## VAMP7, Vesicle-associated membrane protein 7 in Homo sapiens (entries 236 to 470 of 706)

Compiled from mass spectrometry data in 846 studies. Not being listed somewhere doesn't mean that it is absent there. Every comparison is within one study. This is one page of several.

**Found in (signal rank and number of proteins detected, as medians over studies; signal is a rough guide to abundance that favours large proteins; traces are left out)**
endothelial colony forming cells: no. 3100 of 8300 (1 study)
GSC456 glioblastoma stem cells: no. 2900 of 7000 (1 study)
HUVEC: no. 2800 of 6500 (5 studies, 1900 to 4500)
exocrine pancreas: no. 2800 of 6700 (1 study)
temporal artery: no. 2200 of 4200 (1 study)
MEL202 R625G-DEG cells: no. 3100 of 7900 (1 study)
HCC1937 cells: no. 2200 of 4100 (1 study)
NCI-H660 cells: no. 3400 of 9500 (1 study)
aortic smooth muscle cells: no. 2500 of 5300 (1 study)
AGS cells: no. 2500 of 5300 (3 studies, 2200 to 3100)
prefrontal cortex: no. 3200 of 8500 (1 study)
A549 cells: no. 3000 of 7200 (19 studies, middle half 2700 to 3300)
U-87 MG cells: no. 3000 of 7400 (3 studies, 1800 to 3800)
H226 cells: no. 2000 of 3100 (1 study)
RKO cells: no. 2900 of 7000 (5 studies, 2600 to 3200)
PSN1 cells: no. 3300 of 8900 (1 study)
SNU-C5 cells: no. 3100 of 8000 (1 study)
blastocyst: no. 2700 of 5800 (1 study)
MDA-MB-231 cells: no. 2600 of 5600 (17 studies, middle half 2400 to 3000)
induced hepatocytes: no. 2700 of 5900 (1 study)
bone marrow stromal stem cells: no. 2100 of 3700 (1 study)
hCMEC/D3 cells: no. 2600 of 5500 (2 studies, 1600 to 3600)
TT cells: no. 3200 of 8100 (1 study)
Caco-2 cells: no. 2700 of 5800 (2 studies, 2600 to 2800)
EBC-1 cells: no. 3000 of 7100 (1 study)
cancer cell lines: no. 2900 of 6600 (1 study)
PL-21 cells: no. 2700 of 5700 (1 study)
tumor pericytes: no. 2700 of 5600 (1 study)
Jurkat cells: no. 2900 of 6500 (11 studies, middle half 2400 to 3000)
iris: no. 1900 of 2800 (1 study)
lymphoma cell lines: no. 3400 of 9100 (1 study)
NB1 cells: no. 3300 of 8300 (2 studies, 3000 to 3500)
monocytes: no. 2000 of 3000 (3 studies, 1600 to 2000)
A2780 cells: no. 3100 of 7300 (3 studies, 2700 to 3700)
LOUCY cells: no. 2200 of 3600 (1 study)
NALM-6 cells: no. 3200 of 8100 (1 study)
THP-1 cells (Homo sapiens with Semliki Forest virus): no. 2500 of 4900 (1 study)
mammary xenograft tumor (Homo sapiens with Mus musculus): no. 3200 of 8100 (1 study)
mesenchymal stem cells: no. 2800 of 6300 (3 studies, 1300 to 4100)
brain: no. 2400 of 4300 (4 studies, 220 to 3100)
SW480 cells: no. 3000 of 6900 (7 studies, 1700 to 4000)
OVSAHO cells: no. 2500 of 5000 (1 study)
1321N1 cells: no. 3800 of 11000 (1 study)
iPSC-derived midbrain dopaminergic neurons: no. 3000 of 6800 (2 studies, 2500 to 3400)
Burkitt lymphoma tumor: no. 2500 of 4900 (1 study)
SeAx cells: no. 2100 of 3500 (1 study)
iPSC-derived cortical neurons: no. 2500 of 4600 (1 study)
testis: no. 2700 of 5700 (1 study)
podocytes: no. 2000 of 2900 (1 study)
MIA PaCa-2 cells: no. 2800 of 6100 (8 studies, middle half 2700 to 3000)
synovial membrane: no. 3000 of 7000 (1 study)
A549-ACE2 cells: no. 2700 of 5700 (3 studies, 2200 to 3700)
chronic lymphocytic leukemia cells: no. 2300 of 4000 (2 studies, 2100 to 2500)
CD4+ T cells: no. 3200 of 7700 (2 studies, 2000 to 4500)
OVCAR-8 cells: no. 2900 of 6300 (2 studies, 2100 to 3800)
CA1 region of hippocampus: no. 2700 of 5300 (1 study)
bone marrow plasma cells: no. 2800 of 5900 (1 study)
OE33 cells: no. 2500 of 4600 (2 studies, 2300 to 2700)
LGG275 astrocytoma cells: no. 2700 of 5300 (1 study)
hTERT RPE-1 cells: no. 3200 of 7800 (2 studies, 3000 to 3500)
bile duct: no. 2500 of 4600 (1 study)
NCI-H1568 cells: no. 3100 of 7200 (1 study)
premotor cortex: no. 2200 of 3700 (1 study)
ECRF24 cells: no. 2100 of 3300 (1 study)
pancreatic stellate cells: no. 2400 of 4200 (1 study)
liver spheroids: no. 2800 of 5900 (1 study)
hippocampus: no. 2700 of 5300 (1 study)
fibroblasts: no. 3000 of 6800 (5 studies, 2000 to 4600)
perirhinal cortex: no. 2600 of 4900 (1 study)
Huh7 xenograft tumor (Homo sapiens with Mus musculus): no. 2500 of 4400 (1 study)
LN-229 cells: no. 2000 of 2900 (1 study)
A549-ACE2 cells (Homo sapiens with Severe acute respiratory syndrome coronavirus 2): no. 2800 of 5700 (3 studies, 2300 to 3500)
HCCLM3 cells: no. 2800 of 5800 (1 study)
OE19 cells: no. 2100 of 3200 (1 study)
heart: no. 2500 of 4400 (1 study)
oral squamous cell carcinoma: no. 2500 of 4600 (1 study)
T cells: no. 2700 of 5100 (3 studies, 1300 to 3300)
UPMD2 cells: no. 2100 of 3200 (1 study)
keratinocytes: no. 2400 of 4000 (3 studies, 2300 to 3400)
kidney: no. 2500 of 4500 (3 studies, 2500 to 3100)
pericytes: no. 3000 of 6500 (1 study)
differentiated neurons: no. 2100 of 3200 (1 study)
ML-2 cells: no. 2900 of 5800 (1 study)
A549 cells (Homo sapiens with Human adenovirus C serotype 5): no. 2800 of 5600 (1 study)
H4 neuroglioma cells: no. 2200 of 3500 (1 study)
SK-N-SH cells (Homo sapiens with Severe acute respiratory syndrome coronavirus 2): no. 2600 of 4600 (1 study)
MDA-MB-231-LM2 cells: no. 2800 of 5600 (1 study)
jejunal mucosa: no. 3100 of 6400 (1 study)
MCF7 and T47D cells: no. 3300 of 7400 (1 study)
entorhinal cortex: no. 2700 of 4800 (1 study)
VCaP cells: no. 3000 of 6300 (2 studies, 2700 to 3400)
coronary artery endothelial cells: no. 2400 of 3900 (2 studies, 2000 to 2800)
THP-1 cells (Homo sapiens with Mycobacterium marinum): no. 2100 of 3100 (1 study)
C-28/I2 cells: no. 2400 of 3800 (1 study)
hematopoietic stem cells: no. 2300 of 3500 (1 study)
OPM-2 cells: no. 3500 of 8100 (1 study)
hepatocyte spheroids: no. 2300 of 3700 (1 study)
DAOY cells: no. 3000 of 5900 (2 studies, 2900 to 3000)
MUTZ-3 cells: no. 2500 of 4200 (1 study)
UT-7 cells: no. 3000 of 5900 (1 study)
451Lu cells: no. 2400 of 4000 (1 study)
liver: no. 2800 of 5100 (9 studies, middle half 2300 to 3000)
HFFF-TERT fibroblasts (Homo sapiens with Vaccinia virus): no. 3200 of 6900 (2 studies, 2700 to 3800)
foreskin fibroblasts: no. 3300 of 7200 (1 study)
ACHN cells: no. 2300 of 3400 (1 study)
brain microvascular endothelial cells: no. 2700 of 4900 (5 studies, 2500 to 3700)
SIG-M5 cells: no. 3000 of 5800 (1 study)
cardiac fibroblasts: no. 2500 of 3900 (1 study)
iPSC-derived astrocytes: no. 3200 of 6800 (4 studies, 2200 to 3900)
HFF-1 cells (Homo sapiens with Human betaherpesvirus 5): no. 2800 of 5100 (1 study)
MCF10A cells: no. 3200 of 6800 (6 studies, 2200 to 3900)
SUM159PT cells: no. 2900 of 5600 (5 studies, 1600 to 4100)
Ramos cells: no. 3200 of 6600 (1 study)
SKM-1 cells: no. 3100 of 6000 (1 study)
colorectal cancer organoids: no. 3100 of 6300 (2 studies, 2600 to 3700)
iPSC-derived neuronal cells: no. 3500 of 7600 (1 study)
TEX cells: no. 3300 of 6800 (1 study)
skeletal muscle: no. 2800 of 4900 (2 studies, 2700 to 2800)
pancreatic duct-like organoids: no. 2800 of 5000 (2 studies, 2100 to 3500)
HUVEC-CS cells: no. 3100 of 5900 (1 study)
SW1463 cells: no. 3700 of 8600 (1 study)
CD34+ hematopoietic stem/progenitor cells: no. 3300 of 7000 (1 study)
imBMEP-A cells: no. 2400 of 3500 (1 study)
MM.1S cells: no. 3300 of 6800 (5 studies, 2700 to 3800)
substantia nigra: no. 2800 of 5000 (2 studies, 2400 to 3200)
stratum corneum: no. 2400 of 3500 (1 study)
IGROV1 cells: no. 2900 of 5200 (1 study)
HL-60 cells: no. 3000 of 5500 (4 studies, 1000 to 3200)
RC-K8 cells: no. 3600 of 7800 (1 study)
HCT116 cells: no. 3300 of 6700 (19 studies, middle half 2600 to 3700)
PLB-985 cells: no. 3100 of 5900 (1 study)
primary hepatocytes: no. 3000 of 5400 (2 studies, 2700 to 3200)
HepG2 cells: no. 3500 of 7400 (14 studies, middle half 3300 to 3600)
HPAC cells: no. 3200 of 6100 (1 study)
NCI-H929 cells: no. 3700 of 8500 (1 study)
HFFF-TERT fibroblasts: no. 3400 of 6900 (2 studies, 2700 to 4000)
OCI-AML3 cells: no. 2700 of 4300 (3 studies, 2600 to 3300)
LS180 cells: no. 4200 of 11000 (1 study)
urothelial tumoroids: no. 2500 of 3800 (1 study)
cervical squamous cell carcinoma cells: no. 3200 of 6300 (1 study)
HCT-15 cells: no. 3100 of 5900 (2 studies, 2000 to 4300)
RH36 cells: no. 2700 of 4300 (1 study)
SCaBER cells: no. 3000 of 5400 (1 study)
SK-N-BE(2)-C cells: no. 2800 of 4700 (1 study)
skull bone marrow: no. 2700 of 4300 (1 study)
embryoid bodies: no. 2800 of 4700 (1 study)
cerebral cortex: no. 3100 of 5500 (2 studies)
LS174T cells: no. 3200 of 6000 (1 study)
pancreatic islets: no. 3500 of 6900 (1 study)
head and neck squamous cell carcinoma tumor: no. 4000 of 9200 (1 study)
myotubes: no. 2500 of 3700 (2 studies, 1700 to 3300)
breast tumor: no. 2800 of 4600 (3 studies, 2300 to 2900)
CuFi-5 cells: no. 2500 of 3700 (1 study)
synovial fibroblasts: no. 3200 of 6000 (1 study)
prostate cancer organoids: no. 3500 of 7100 (1 study)
liver metastasis: no. 3500 of 7000 (1 study)
AsPC-1 cells: no. 3400 of 6700 (1 study)
DU145 cells: no. 3300 of 6200 (2 studies, 3200 to 3400)
patient-derived tumoroids: no. 3400 of 6600 (1 study)
umbilical vein endothelial cells: no. 3200 of 5900 (3 studies, 3000 to 3800)
colorectal adenoma: no. 3300 of 6300 (2 studies, 3000 to 3700)
OCI-AML5 cells: no. 3200 of 5900 (1 study)
Huh7 cells: no. 3600 of 7400 (9 studies, middle half 2300 to 3800)
pericytes (Homo sapiens with Human immunodeficiency virus 1 with Severe acute respiratory syndrome coronavirus 2): no. 3400 of 6500 (1 study)
22Rv1 cells: no. 3400 of 6300 (4 studies, 2800 to 3600)
ovarian carcinoma: no. 2800 of 4400 (1 study)
pancreatic tumor: no. 3900 of 8200 (2 studies)
KM12SM cells: no. 3500 of 6700 (1 study)
ME-1 cells: no. 3200 of 5800 (1 study)
MOLT-4 cells: no. 3300 of 6100 (1 study)
jejunal enterocytes: no. 3400 of 6200 (1 study)
thyroid gland: no. 2700 of 4000 (1 study)
SU.86.86 cells: no. 3800 of 7900 (1 study)
HPAF-II cells: no. 3000 of 4900 (1 study)
aortic valve: no. 2700 of 3800 (1 study)
SK-BR-3 cells: no. 3200 of 5600 (1 study)
tonsil: no. 3100 of 5000 (1 study)
NCI-H2030 cells: no. 3200 of 5600 (2 studies, 3000 to 3500)
MelJuSo cells: no. 3600 of 6700 (1 study)
A549 cells (Homo sapiens with Simian adenovirus Y25 with Severe acute respiratory syndrome coronavirus 2): no. 3500 of 6400 (1 study)
fibroblasts (Homo sapiens with human cytomegalovirus): no. 3500 of 6600 (1 study)
dermal lymphatic endothelial cells: no. 3000 of 4600 (1 study)
colon: no. 3000 of 4800 (3 studies, 1700 to 4300)
Kasumi-1 cells: no. 3200 of 5200 (2 studies, 2800 to 3500)
fibroblasts (Homo sapiens with Murine respirovirus): no. 3700 of 7300 (1 study)
SKOV3-IP1 cells: no. 3500 of 6300 (1 study)
RPE-1 cells: no. 3000 of 4600 (1 study)
embryonic stem cells: no. 4000 of 8100 (4 studies, 3900 to 5400)
pancreatic stroma: no. 3200 of 5300 (1 study)
hippocampal graft (Homo sapiens with Mus musculus): no. 3900 of 7600 (1 study)
AC16 cells (Homo sapiens with Severe acute respiratory syndrome coronavirus 2): no. 2900 of 4400 (1 study)
LP-1 cells: no. 4000 of 8100 (1 study)
anterior lens capsule: no. 3300 of 5500 (1 study)
pericytes (Homo sapiens with Severe acute respiratory syndrome coronavirus 2): no. 3600 of 6500 (1 study)
OCI-Ly1 cells: no. 4000 of 7900 (1 study)
lung microvascular endothelial cells: no. 3000 of 4600 (1 study)
iPSC-derived retinal pigment epithelium: no. 3900 of 7600 (1 study)
medulloblastoma tumor: no. 4100 of 8300 (1 study)
breast: no. 3600 of 6600 (2 studies, 3600 to 3700)
Huh7 cells (Homo sapiens with MERS coronavirus): no. 3700 of 6900 (1 study)
ovarian tumor: no. 3900 of 7300 (3 studies, 3200 to 4600)
SK-MEL-239 cells: no. 3100 of 4700 (1 study)
soleus muscle: no. 3400 of 5800 (1 study)
thoracic aorta: no. 3800 of 6800 (1 study)
mammary epithelial and breast cancer cell lines: no. 3000 of 4300 (1 study)
KG-1 cells: no. 3500 of 6000 (1 study)
colon goblet cells: no. 3800 of 6800 (1 study)
Caco-2 cells (Homo sapiens with Severe acute respiratory syndrome coronavirus 2): no. 3300 of 5200 (3 studies, 2600 to 3300)
articular chondrocytes: no. 3900 of 7200 (1 study)
AMO-1 cells: no. 3300 of 5300 (1 study)
cerebral organoids: no. 3700 of 6100 (2 studies, 3000 to 4300)
A549-ACE2 cells (Homo sapiens with Severe acute respiratory syndrome-related coronavirus): no. 3500 of 5700 (1 study)
LM3 cells: no. 3400 of 5300 (1 study)
LM2 cells: no. 4000 of 7400 (1 study)
colon organoids: no. 4100 of 7500 (1 study)
midbrain organoids: no. 3800 of 6300 (1 study)
KURAMOCHI cells: no. 3400 of 5100 (1 study)
mesangial cells: no. 3900 of 6800 (1 study)
retinal pigment epithelium: no. 4000 of 7100 (1 study)
Merkel cell carcinoma xenograft tumor (Homo sapiens with Mus musculus): no. 5000 of 11000 (1 study)
iPSC-derived cardiomyocytes: no. 3800 of 6400 (4 studies, 3500 to 5100)
KM12C cells: no. 4000 of 6800 (1 study)
EOL-1 cells: no. 3700 of 5900 (1 study)
iPSC-derived astrocytes (Homo sapiens with JC polyomavirus): no. 4200 of 7600 (1 study)
metastatic pancreatic ductal adenocarcinoma tumor: no. 4000 of 7000 (1 study)
myocardium: no. 3800 of 6000 (1 study)
Capan-2 cells: no. 3400 of 4900 (1 study)
BJ-5ta cells: no. 3900 of 6400 (1 study)
TIG-3 cells: no. 4000 of 6700 (1 study)
transplanted colon organoids: no. 4000 of 6700 (1 study)
BT-474 cells: no. 3700 of 5600 (3 studies, 3300 to 3700)
NB4 cells: no. 3800 of 6000 (1 study)
PNT1A cells: no. 3600 of 5300 (1 study)
hESC-derived organoids: no. 4200 of 7200 (1 study)
cortical organoids: no. 3800 of 6100 (1 study)